# ANXA7, Annexin, Oryctolagus cuniculus [G1T3I9]

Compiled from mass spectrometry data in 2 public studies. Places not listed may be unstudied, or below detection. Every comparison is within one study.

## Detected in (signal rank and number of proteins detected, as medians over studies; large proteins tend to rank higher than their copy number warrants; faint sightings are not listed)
heart left ventricle	no. 820 of 4300 (1 study)
liver (Oryctolagus cuniculus with Rabbit haemorrhagic disease virus)	no. 480 of 1200 (1 study)
liver	no. 700 of 1100 (1 study)